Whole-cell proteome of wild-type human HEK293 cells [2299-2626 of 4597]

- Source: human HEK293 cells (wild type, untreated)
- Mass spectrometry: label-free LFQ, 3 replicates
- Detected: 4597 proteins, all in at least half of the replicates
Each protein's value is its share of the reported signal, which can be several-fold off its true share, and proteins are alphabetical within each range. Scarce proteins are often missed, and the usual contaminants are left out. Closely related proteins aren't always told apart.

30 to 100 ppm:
Alpha- and gamma-adaptin-binding protein p34 (AAGAB); Protein AATF (AATF); ADP-dependent glucokinase (ADPGK); GTP:AMP phosphotransferase AK3, mitochondrial (AK3); A-kinase anchor protein 1, mitochondrial (AKAP1); S-adenosylmethionine decarboxylase proenzyme (AMD1); Serine/threonine-protein phosphatase 6 regulatory ankyrin repeat subunit A (ANKRD28); Annexin A4 (ANXA4); Arginyl-tRNA--protein transferase 1 (ATE1); Ubiquitin-like-conjugating enzyme ATG3 (ATG3); Atlastin-2 (ATL2); Biorientation of chromosomes in cell division protein 1-like 1 (BOD1L1); Caspase-8 (CASP8); Core-binding factor subunit beta (CBFB); Coiled-coil domain-containing protein 25 (CCDC25); Cyclin-dependent kinase 12 (CDK12); Cyclin-dependent kinase 5 (CDK5); Chromatin assembly factor 1 subunit A (CHAF1A); Probable cytosolic iron-sulfur protein assembly protein CIAO1 (CIAO1); Protein CLEC16A (CLEC16A); Protein CMSS1 (CMSS1); COP9 signalosome complex subunit 8 (COPS8); Carnitine O-palmitoyltransferase 2, mitochondrial (CPT2); Cytochrome b5 (CYB5A); DDRGK domain-containing protein 1 (DDRGK1); Endoribonuclease Dicer (DICER1); EF-hand domain-containing protein D2 (EFHD2).
Endoplasmic reticulum membrane protein complex subunit 7 (EMC7); Endoplasmic reticulum metallopeptidase 1 (ERMP1); Exosome complex component MTR3 (EXOSC6); Fas apoptotic inhibitory molecule 1 (FAIM); Protein FAM3C (FAM3C); Guanine nucleotide-binding protein-like 3-like protein (GNL3L); G-protein-signaling modulator 1 (GPSM1); Glutathione S-transferase kappa 1 (GSTK1); Heme-binding protein 1 (HEBP1); HLA class I histocompatibility antigen, C alpha chain (HLA-C); Intraflagellar transport protein 25 homolog (IFT25); Interleukin-1 receptor-associated kinase 1 (IRAK1); Alpha-ketoglutarate dehydrogenase component 4 (KGD4); Histone-lysine N-methyltransferase 2B (KMT2B); LIM and SH3 domain protein 1 (LASP1); Protein LSM12 (LSM12); Lysophospholipase-like protein 1 (LYPLAL1); Mitogen-activated protein kinase 3 (MAPK3); Methylmalonyl-CoA mutase, mitochondrial (MMUT); Mortality factor 4-like protein 2 (MORF4L2); Large ribosomal subunit protein mL43 (MRPL43); Large ribosomal subunit protein bL9m (MRPL9); Small ribosomal subunit protein mS26 (MRPS26); Small ribosomal subunit protein bS1m (MRPS28); Myelin expression factor 2 (MYEF2); N-alpha-acetyltransferase 20 (NAA20); NADH dehydrogenase [ubiquinone] flavoprotein 2, mitochondrial (NDUFV2).
U3 small nucleolar RNA-associated protein NOL7 (NOL7); NudC domain-containing protein 1 (NUDCD1); Occludin (OCLN); Inositol polyphosphate 5-phosphatase OCRL (OCRL); Origin recognition complex subunit 2 (ORC2); Origin recognition complex subunit 4 (ORC4); tRNA N6-adenosine threonylcarbamoyltransferase (OSGEP); Protein PALS2 (PALS2); PEST proteolytic signal-containing nuclear protein (PCNP); Phosphorylated adapter RNA export protein (PHAX); Multifunctional procollagen lysine hydroxylase and glycosyltransferase LH3 (PLOD3); Phosphomannomutase 2 (PMM2); DNA polymerase epsilon catalytic subunit A (POLE); DNA-directed RNA polymerase II subunit RPB3 (POLR2C); 26S proteasome non-ATPase regulatory subunit 9 (PSMD9); Inactive tyrosine-protein kinase 7 (PTK7); Sulfhydryl oxidase 2 (QSOX2); Ras-related protein Rab-8A (RAB8A); RNA 3'-terminal phosphate cyclase-like protein (RCL1); REST corepressor 1 (RCOR1); RAB7A-interacting MON1-CCZ1 complex subunit 1 (RIMOC1); mRNA-capping enzyme (RNGTT); Regulation of nuclear pre-mRNA domain-containing protein 2 (RPRD2); Protein Smaug homolog 2 (SAMD4B); Sex comb on midleg-like protein 2 (SCML2); Protein SCO2 homolog, mitochondrial (SCO2); Protein SDA1 homolog (SDAD1).
Syntenin-1 (SDCBP); Stromal cell-derived factor 2-like protein 1 (SDF2L1); Protein transport protein Sec24B (SEC24B); Kanadaptin (SLC4A1AP); Mothers against decapentaplegic homolog 4 (SMAD4); Sorting nexin-9 (SNX9); Sperm-associated antigen 5 (SPAG5); SRSF protein kinase 2 (SRPK2); Dolichyl-diphosphooligosaccharide--protein glycosyltransferase subunit STT3B (STT3B); Syntaxin-7 (STX7); Syntaxin-binding protein 3 (STXBP3); Succinate--CoA ligase [GDP-forming] subunit beta, mitochondrial (SUCLG2); Transforming acidic coiled-coil-containing protein 3 (TACC3); TBC1 domain family member 13 (TBC1D13); Calcium load-activated calcium channel (TMCO1); Transmembrane protein 11, mitochondrial (TMEM11); TP53-binding protein 1 (TP53BP1); tRNA (guanine(27)-N(2))-dimethyltransferase (TRMT1L); Gamma-tubulin complex component 3 (TUBGCP3); Thioredoxin-like protein 4A (TXNL4A); Putative E3 ubiquitin-protein ligase UBR7 (UBR7); Regulator of nonsense transcripts 3B (UPF3B); Ubiquinol-cytochrome c reductase complex assembly factor 2 (UQCC2); Cytochrome b-c1 complex subunit 9 (UQCR10); Ubiquitin carboxyl-terminal hydrolase 47 (USP47); Probable U3 small nucleolar RNA-associated protein 11 (UTP11); Vesicle-associated membrane protein-associated protein B/C (VAPB).
WD repeat-containing protein 74 (WDR74); Serine/threonine-protein kinase WNK1 (WNK1); Transcriptional repressor protein YY1 (YY1); Zinc finger CCCH domain-containing protein 11A (ZC3H11A); Zinc finger CCCH domain-containing protein 4 (ZC3H4); Cytoplasmic 60S subunit biogenesis factor ZNF622 (ZNF622).

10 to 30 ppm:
Alanyl-tRNA editing protein Aarsd1 (AARSD1); ATP-binding cassette sub-family C member 4 (ABCC4); Abl interactor 1 (ABI1); 3-ketoacyl-CoA thiolase, peroxisomal (ACAA1); Peroxisomal acyl-coenzyme A oxidase 1 (ACOX1); ATPase family gene 2 protein homolog A (AFG2A); Proline-rich AKT1 substrate 1 (AKT1S1); Aldehyde dehydrogenase family 16 member A1 (ALDH16A1); Dolichyl-phosphate beta-glucosyltransferase (ALG5).
RNA demethylase ALKBH5 (ALKBH5); Serine/threonine-protein phosphatase 6 regulatory ankyrin repeat subunit C (ANKRD52); AT-rich interactive domain-containing protein 1A (ARID1A); E3 ubiquitin-protein ligase ARIH2 (ARIH2); ADP-ribosylation factor-like protein 6-interacting protein 1 (ARL6IP1); ATPase family AAA domain-containing protein 2 (ATAD2); V-type proton ATPase subunit d 1 (ATP6V0D1); Ataxin-2 (ATXN2); BPTF-associated chromatin complex component 1 (BACC1).
BAR/IMD domain-containing adapter protein 2-like 1 (BAIAP2L1); 2-oxoisovalerate dehydrogenase subunit beta, mitochondrial (BCKDHB); Lys-63-specific deubiquitinase BRCC36 (BRCC3); Protein BRICK1 (BRK1); Carbonic anhydrase-related protein (CA8); Adenylyl cyclase-associated protein 2 (CAP2); Caspase-7 (CASP7); Coiled-coil domain-containing protein 43 (CCDC43); CD2 antigen cytoplasmic tail-binding protein 2 (CD2BP2).
CDK5 regulatory subunit-associated protein 3 (CDK5RAP3); Cyclin-dependent kinase 9 (CDK9); Centromere protein F (CENPF); Mitochondrial intermembrane space import and assembly protein 40 (CHCHD4); Chitinase domain-containing protein 1 (CHID1); Charged multivesicular body protein 4b (CHMP4B); Charged multivesicular body protein 5 (CHMP5); Calcineurin B homologous protein 1 (CHP1); Inhibitor of nuclear factor kappa-B kinase subunit alpha (CHUK).
CLIP-associating protein 2 (CLASP2); Cytochrome c oxidase assembly factor 3 homolog, mitochondrial (COA3); COMM domain-containing protein 3 (COMMD3); Transcriptional repressor CTCF (CTCF); CTP synthase 2 (CTPS2); Copper homeostasis protein cutC homolog (CUTC); Spliceosome-associated protein CWC27 homolog (CWC27); Cytochrome c (CYCS); Lariat debranching enzyme (DBR1).
DDB1- and CUL4-associated factor 1 (DCAF1); mRNA-decapping enzyme 1A (DCP1A); Dynactin subunit 4 (DCTN4); ATP-dependent RNA helicase DDX51 (DDX51); Delta(24)-sterol reductase (DHCR24); 2-(3-amino-3-carboxypropyl)histidine synthase subunit 2 (DPH2); Protein Dr1 (DR1); Segment polarity protein dishevelled homolog DVL-2 (DVL2); Ethylmalonyl-CoA decarboxylase (ECHDC1).
Eukaryotic translation initiation factor 2D (EIF2D); Echinoderm microtubule-associated protein-like 2 (EML2); Epithelial cell adhesion molecule (EPCAM); Ephrin type-A receptor 2 (EPHA2); Exocyst complex component 4 (EXOC4); Exocyst complex component 7 (EXOC7); Exosome complex component RRP41 (EXOSC4); Constitutive coactivator of PPAR-gamma-like protein 1 (FAM120A); Peptidyl-prolyl cis-trans isomerase FKBP11 (FKBP11).
Protein farnesyltransferase/geranylgeranyltransferase type-1 subunit alpha (FNTA); Galactose mutarotase (GALM); 1,4-alpha-glucan-branching enzyme (GBE1); Geranylgeranyl pyrophosphate synthase (GGPS1); Beta-galactosidase (GLB1); Glutaredoxin-1 (GLRX); GMP reductase 2 (GMPR2); Guanine nucleotide-binding protein G(I)/G(S)/G(O) subunit gamma-12 (GNG12); Dihydroxyacetone phosphate acyltransferase (GNPAT).
N-acetylglucosamine-6-sulfatase (GNS); Golgin subfamily A member 3 (GOLGA3); G patch domain-containing protein 4 (GPATCH4); Gephyrin (GPHN); Eukaryotic peptide chain release factor GTP-binding subunit ERF3B (GSPT2); Glutathione synthetase (GSS); Protein HEXIM1 (HEXIM1); Protein Hook homolog 1 (HOOK1); Huntingtin (HTT).
Iron-sulfur cluster assembly factor IBA57, mitochondrial (IBA57); Scaffold protein ILK (ILK); U3 small nucleolar ribonucleoprotein protein IMP3 (IMP3); U3 small nucleolar ribonucleoprotein protein IMP4 (IMP4); Integrator complex subunit 3 (INTS3); Protein IWS1 homolog (IWS1); BTB/POZ domain-containing protein KCTD15 (KCTD15); Kinesin-like protein KIF22 (KIF22); DNA/RNA-binding protein KIN17 (KIN).
Importin subunit alpha-5 (KPNA1); Protein KTI12 homolog (KTI12); Ragulator complex protein LAMTOR3 (LAMTOR3); Leucine--tRNA ligase, mitochondrial (LARS2); RNA polymerase-associated protein LEO1 (LEO1); Protein lin-28 homolog B (LIN28B); Protein LLP homolog (LLPH); Large subunit GTPase 1 homolog (LSG1); U6 snRNA-associated Sm-like protein LSm6 (LSM6).
Lipolysis-stimulated lipoprotein receptor (LSR); Complex III assembly factor LYRM7 (LYRM7); Melanoma-associated antigen D2 (MAGED2); tRNA (guanine-N(7)-)-methyltransferase (METTL1); tRNA N(3)-cytidine methyltransferase METTL2B (METTL2B); N(6)-adenosine-methyltransferase catalytic subunit METTL3 (METTL3); E3 ubiquitin-protein ligase makorin-2 (MKRN2); MOB-like protein phocein (MOB4); Mortality factor 4-like protein 1 (MORF4L1).
rRNA methyltransferase 3, mitochondrial (MRM3); Large ribosomal subunit protein bL21m (MRPL21); Large ribosomal subunit protein mL50 (MRPL50); Small ribosomal subunit protein uS10m (MRPS10); Small ribosomal subunit protein uS12m (MRPS12); Small ribosomal subunit protein uS17m (MRPS17); Small ribosomal subunit protein mS40 (MRPS18B); Small ribosomal subunit protein mS25 (MRPS25); RNA-binding protein Musashi homolog 2 (MSI2).
NADH dehydrogenase [ubiquinone] 1 alpha subcomplex subunit 12 (NDUFA12); NADH dehydrogenase [ubiquinone] 1 alpha subcomplex assembly factor 3 (NDUFAF3); NADH dehydrogenase [ubiquinone] 1 beta subcomplex subunit 8, mitochondrial (NDUFB8); NADH dehydrogenase [ubiquinone] 1 subunit C2 (NDUFC2/NDUFC2-KCTD14); Serine/threonine-protein kinase Nek7 (NEK7); Serine/threonine-protein kinase Nek9 (NEK9); 28S rRNA (cytosine-C(5))-methyltransferase (NSUN5); Cytosolic purine 5'-nucleotidase (NT5C2); Cytosolic 5'-nucleotidase 3A (NT5C3A).
5'-nucleotidase domain-containing protein 2 (NT5DC2); NudC domain-containing protein 2 (NUDCD2); NudC domain-containing protein 3 (NUDCD3); NAD-capped RNA hydrolase NUDT12 (NUDT12); Origin recognition complex subunit 3 (ORC3); Origin recognition complex subunit 5 (ORC5); Ubiquitin thioesterase otulin (OTULIN); Mitochondrial inner membrane protein OXA1L (OXA1L); PRKC apoptosis WT1 regulator protein (PAWR).
Pyruvate carboxylase, mitochondrial (PC); Pyruvate dehydrogenase protein X component, mitochondrial (PDHX); Astrocytic phosphoprotein PEA-15 (PEA15); PIH1 domain-containing protein 1 (PIH1D1); Serine/threonine-protein kinase N1 (PKN1); Perilipin-3 (PLIN3); Serine/threonine-protein kinase PLK1 (PLK1); DNA-directed RNA polymerase I subunit RPA2 (POLR1B); DNA-directed RNA polymerase III subunit RPC3 (POLR3C).
Peptidyl-prolyl cis-trans isomerase G (PPIG); Serine/threonine-protein phosphatase 2A 56 kDa regulatory subunit gamma isoform (PPP2R5C); Protein phosphatase 3 catalytic subunit alpha (PPP3CA); Calcineurin subunit B type 1 (PPP3R1); Protein kinase C iota type (PRKCI); Proteasome assembly chaperone 2 (PSMG2); Prostaglandin E synthase 2 (PTGES2); Prostaglandin F2 receptor negative regulator (PTGFRN); Geranylgeranyl transferase type-2 subunit beta (RABGGTB).
Ran-binding protein 9 (RANBP9); RNA-binding protein 12B (RBM12B); RNA-binding protein 27 (RBM27); Transcription factor p65 (RELA); E3 ubiquitin-protein ligase BRE1B (RNF40); Ribosomal protein S6 kinase alpha-1 (RPS6KA1); Ras-related GTP-binding protein A (RRAGA); Ribosomal RNA-processing protein 7 homolog A (RRP7A); Probable ribosome biogenesis protein RLP24 (RSL24D1).
Protein SAAL1 (SAAL1); Sex comb on midleg-like protein 1 (SCML1); Sentrin-specific protease 3 (SENP3); Septin-8 (SEPTIN8); Splicing factor, suppressor of white-apricot homolog (SFSWAP); Sphingosine-1-phosphate lyase 1 (SGPL1); Leucine-rich repeat protein SHOC-2 (SHOC2); Sedoheptulokinase (SHPK); Paired amphipathic helix protein Sin3a (SIN3A).
Metal cation symporter ZIP14 (SLC39A14); High affinity cationic amino acid transporter 1 (SLC7A1); Ribosome biogenesis protein SLX9 homolog (SLX9); Mothers against decapentaplegic homolog 5 (SMAD5); Small acidic protein (SMAP); SWI/SNF-related matrix-associated actin-dependent regulator of chromatin subfamily D member 2 (SMARCD2); Survival motor neuron protein (SMN1); SNARE-associated protein Snapin (SNAPIN); Kinetochore protein Spc25 (SPC25).
Serine/threonine-protein kinase 24 (STK24); Serine/threonine-protein kinase 4 (STK4); Striatin-4 (STRN4); Inactive C-alpha-formylglycine-generating enzyme 2 (SUMF2); Surfeit locus protein 6 (SURF6); Serine/threonine-protein kinase TAO1 (TAOK1); Protein THEM6 (THEM6); Transmembrane 9 superfamily member 4 (TM9SF4); Transmembrane protein 214 (TMEM214).
Tropomyosin beta chain (TPM2); EKC/KEOPS complex subunit TPRKB (TPRKB); E3 ubiquitin-protein ligase TRIP12 (TRIP12); tRNA (guanine(10)-N(2))-methyltransferase TRMT11 (TRMT11); Transformation/transcription domain-associated protein (TRRAP); Tetratricopeptide repeat protein 19, mitochondrial (TTC19); Dual specificity protein kinase TTK (TTK); Ubiquitin-conjugating enzyme E2 G2 (UBE2G2); Ubiquitin-protein ligase E3C (UBE3C).
Protein unc-119 homolog B (UNC119B); Ubiquitin carboxyl-terminal hydrolase 22 (USP22); Something about silencing protein 10 (UTP3); Utrophin (UTRN); Vesicle-associated membrane protein 3 (VAMP3); Vesicle-associated membrane protein 7 (VAMP7); Actin nucleation-promoting factor WASL (WASL); WD repeat and HMG-box DNA-binding protein 1 (WDHD1); tRNA (guanine-N(7)-)-methyltransferase non-catalytic subunit WDR4 (WDR4).
WD repeat-containing protein 48 (WDR48); YTH domain-containing protein 1 (YTHDC1); Zinc finger C3HC-type protein 1 (ZC3HC1); Zinc finger CCHC domain-containing protein 3 (ZCCHC3); Zinc finger protein 512 (ZNF512); Protein ZNRD2 (ZNRD2); Zinc finger protein ZPR1 (ZPR1).